Mus musculus Nrxn1, Neurexin-1

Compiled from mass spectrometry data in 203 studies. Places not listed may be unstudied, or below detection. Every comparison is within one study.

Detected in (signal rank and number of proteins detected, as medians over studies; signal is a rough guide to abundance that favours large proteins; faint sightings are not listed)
- thalamus — #480 of 8800 (1 study)
- cerebrospinal fluid — #180 of 1100 (7 studies, 110 to 350)
- brain interstitial fluid — #160 of 510 (1 study)
- cultured hippocampal neurons — #540 of 4400 (1 study)
- prefrontal cortex — #630 of 5600 (4 studies, 450 to 820)
- medial prefrontal cortex — #540 of 2400 (1 study)
- cerebral cortex — #850 of 4800 (14 studies, middle half 500 to 1300)
- mixed forebrain culture — #720 of 3300 (1 study)
- corpus callosum — #930 of 5100 (2 studies, 760 to 1100)
- cortico-hippocampal neurons — #820 of 3800 (1 study)
- brain — #960 of 5000 (42 studies, middle half 640 to 1400)
- ventral tegmental area — #770 of 3200 (1 study)
- striatum — #1100 of 5400 (8 studies, middle half 860 to 1500)
- hippocampus — #940 of 4100 (41 studies, middle half 740 to 1300)
- primary neurons — #1400 of 9200 (1 study)
- cardiomyocytes — #460 of 910 (1 study)
- hippocampal neurons — #1300 of 7300 (2 studies, 1000 to 1700)
- nucleus accumbens — #1200 of 5400 (1 study)
- spinal cord stem cell cultures — #1200 of 4900 (1 study)
- hippocampal slice culture — #740 of 1800 (1 study)
- cortex — #1100 of 3400 (4 studies, 300 to 2000)
- brainstem — #1400 of 5000 (2 studies, 700 to 2000)
- hypothalamus — #1400 of 5000 (8 studies, middle half 1200 to 1900)
- cortical neurons — #1400 of 4900 (7 studies, 600 to 2000)
- motor cortex — #960 of 2100 (1 study)
- frontal cortex — #1600 of 5400 (2 studies, 1500 to 1600)
- spinal cord neural stem cells — #1600 of 5400 (1 study)
- cortical neurons (Mus musculus with West Nile virus) — #1800 of 4800 (1 study)
- cerebellum — #1500 of 3600 (11 studies, middle half 1200 to 1900)
- spinal cord — #1500 of 3300 (3 studies, 1500 to 2200)
- midbrain — #2000 of 5100 (1 study)
- blood myeloid cells — #2100 of 6000 (1 study)
- olfactory bulb — #2000 of 5200 (2 studies, 1900 to 2100)
- neural stem cells — #1800 of 4000 (1 study)
- astrocytes — #2300 of 6200 (1 study)
- hippocampal CA pyramidal cell layer — #1800 of 3800 (1 study)
- cortical cultures — #1900 of 4200 (1 study)
- cortical cultures (Mus musculus with Human alphaherpesvirus 1) — #1900 of 4100 (1 study)
- cerebral microvessels — #1500 of 2300 (1 study)
- dentate gyrus — #2200 of 4700 (1 study)
- dentate gyrus granule cell layer — #1900 of 3700 (1 study)
- MIN6 cells — #3000 of 8300 (1 study)
- blood plasma — #1600 of 2400 (1 study)
- cultured microglia — #2900 of 7000 (1 study)
- retina — #3200 of 7500 (2 studies, 2100 to 4300)
- muscle — #2300 of 3500 (1 study)
- NIH-3T3 cells — #3100 of 5700 (1 study)
- forebrain excitatory neurons — #2900 of 4700 (1 study)
- kidney — #4200 of 9200 (2 studies, 3000 to 5400)
- forebrain — #3900 of 7600 (1 study)

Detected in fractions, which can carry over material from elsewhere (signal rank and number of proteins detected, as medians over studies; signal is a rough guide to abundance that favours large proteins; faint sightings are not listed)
- forebrain, integral membranes — #98 of 1900 (1 study)
- primary neurons, secretome — #23 of 97 (1 study)
- primary hepatocytes, culture medium — #140 of 2900 (1 study)
- brain, membranes — #180 of 4300 (2 studies, 140 to 220)
- brain, synaptic vesicles — #270 of 3100 (1 study)
- cortical cultures, culture medium — #260 of 2500 (1 study)
- cerebral cortex, synaptoneurosomes — #410 of 5500 (2 studies, 160 to 660)
- hippocampus, FACS-sorted mossy fiber synaptosomes — #300 of 2400 (1 study)
- brain, synaptoneurosomes — #420 of 4300 (1 study)
- cortical cultures, culture medium (Mus musculus with Human alphaherpesvirus 1) — #330 of 2600 (1 study)
- hippocampus, autophagic vesicles — #290 of 1800 (1 study)
- cerebellar neurons, axons — #250 of 1100 (1 study)
- cerebral cortex, synaptosomes — #630 of 6400 (2 studies, 360 to 900)
- synaptosomes — #450 of 3000 (1 study)
- striatum synaptosomes, synaptosomes — #430 of 2500 (1 study)
- striatum, synaptic membranes — #510 of 2700 (2 studies, 400 to 620)
- hippocampus, synaptosomes — #700 of 4900 (4 studies, 410 to 860)
- prefrontal cortex, synaptic membranes — #610 of 3100 (1 study)
- hippocampus, synaptic membranes — #610 of 2900 (1 study)
- brain, extracellular vesicles — #630 of 2900 (2 studies, 180 to 1100)
- frontal cortex, synaptosomes — #660 of 3000 (1 study)
- cortical neuron neurites, neurites — #840 of 4500 (1 study)
- striatum, synaptosomes — #1200 of 7800 (1 study)
- cerebral cortex, cytosol — #1600 of 8200 (1 study)
- inferior colliculus, synaptosome-enriched P2 fraction — #1200 of 4700 (1 study)
- hippocampus, cytosol — #1800 of 7800 (1 study)

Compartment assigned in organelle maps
- plasma membrane — cortical neurons

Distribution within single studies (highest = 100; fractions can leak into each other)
- brain 100, liver 22, kidney 15
- cultured microglia 100, microglia 2, BV-2 cells 1
- brain 100, liver 22, kidney 18
- brain 100
- dorsal spinal cord 100, sciatic nerve 22, dorsal root ganglion 18, paw skin 16

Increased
- secreted proteins in concentrated culture supernatant of mouse 9091 pancreatic cancer cells; trametinib plus nintedanib (7 days) vs untreated: quantified only in 9091 day 7 (n=3)
- laser-microdissected brain tissue regions of mice; amyloid plaques of APPPS1-21 mice vs regions of non-transgenic littermates: 9.7x (n=6)
- primary CD4+ T cells from mice transduced with an empty vector; CD3/CD28 activation for 48 h vs non-stimulated, empty vector: quantified only in Control 48 h (n=4)
- cerebrospinal fluid of 3-month-old C57BL/6J mice; pexidartinib (PLX3397) microglia depletion vs untreated control: 1.5x (n=9)
- mouse oocytes and preimplantation embryos; late 2-cell embryo vs late 1-cell embryo: quantified only in late 2-cell (n=3)
- neocortex lysate of CD-1 mice; E15.5 vs E14: 3.2x (n=3)
- neocortex lysate of CD-1 mice; P0 vs E17: 2.5x (n=3)

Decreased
- cerebellum of adult mice; insulin glargine vs vehicle, in Atm knockout: 1.9x (n=3)
- cerebrospinal fluid of mice; 18 months vs 3 months of age, A30P transgenic: 1.6x (n=6)
- cranial motor neurons induced from mouse embryonic stem cells; cyclopiazonic acid (36 h) vs untreated: 1.5x (n=2)
- livers of adult female mice after 24 h fasting; hepatocyte Tsc1 knockout with RagA GTP vs wild type: 1.3x (n=4)
- striatum of mice; R6/2 vs non-carrier, both with astrocyte-targeted ZFP: 1.6x (n=3)

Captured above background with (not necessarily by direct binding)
- streptavidin pull-downs of biotinylated proteins from isolated cortical blood vessels of adult mice with astrocyte-specific AAV expression; astrocyte TurboID endfoot pull-down vs tdTomato control pull-down, both PBS-injected: 3.4x (n=3)
- streptavidin pull-downs of biotinylated proteins from isolated cortical blood vessels of adult mice with astrocyte-specific AAV expression; astrocyte TurboID endfoot pull-down vs tdTomato control pull-down, both LPS-injected: 3.7x (n=3)
- cerebellum homogenates of 5-week-old mice; photosensitizer compound 2 vs control compound: 8.2x (n=3)
- biotin-labeled proteins enriched from mouse cerebellum after in vivo photo-proximity labeling with GRID2 nanobody Nb381-DBF and labeling reagent 1; light irradiation (100 mA) vs no light: 5.4x (n=2)
- biotin-labeled proteins enriched from mouse cerebellum after in vivo photo-proximity labeling with GRID2 nanobody Nb381-DBF and labeling reagent 1; light irradiation (50 mA) vs no light: 2.3x (n=2)
- biotin-labeled proteins enriched from mouse cerebellum after in vivo photo-proximity labeling with GRID2 nanobody Nb381-DBF and labeling reagent 2; light irradiation (100 mA) vs no light: 17x (n=2)
- biotin-labeled proteins enriched from mouse cerebellum after in vivo photo-proximity labeling with GRID2 nanobody Nb381-DBF and labeling reagent 2; light irradiation (50 mA) vs 0 mA: 17x (n=2); this study has 3 more such comparisons
- BioID streptavidin pull-downs from cultured mouse cortical neurons; NRXN1 BioID pull-down vs luciferase BioID control: 3.6x (n=3)
- immunoprecipitates from mouse hippocampus; anti-CAMKV IP vs no-antibody control: 5.7x (n=2)
- anti-FLAG pull-downs from hippocampus of P150 mice; PSD95-FLAG pull-down vs no-FLAG control: quantified only in P150 hippocampus WT (n=3)
- immunoprecipitates from mouse hippocampus extract; anti-α1 IP vs anti-Gria2/3 control IP: 13x (n=4)
- immunoprecipitates from mouse olfactory bulb extract; anti-α1 IP vs anti-Gria2/3 control IP: 8x (n=4)
- streptavidin pull-downs from striatum of adult mice with APEX2 expressed in dopaminergic neurons; APEX2 labeling vs APEX2-negative control: quantified only in Str APEX2 (n=4)

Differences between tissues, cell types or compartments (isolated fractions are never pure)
- laser-microdissected brain tissue regions of mice; amyloid plaques vs adjacent tissue, in APPPS1-21 mice: 8.6x higher (n=6)
- Mus musculus; brain capillary fraction vs whole brain lysate: 6.8x lower (n=4)
- Mus musculus; isolated brain endothelial cells vs full brain tissue: 70x lower (n=4)
- Mus musculus synaptic membranes; cerebellum vs hippocampus, males: 1.9x lower (n=4)
- Mus musculus; cerebellum vs frontal cortex: 1.5x lower (n=8)
- Mus musculus; dorsal spinal cord vs dorsal root ganglia: 5.6x higher (n=6)
- Mus musculus; kidney vs brain: 6.7x lower (n=2)
- Mus musculus; kidney vs brain: 5.7x lower (n=2)
- Mus musculus; liver vs brain: 4.5x lower (n=2)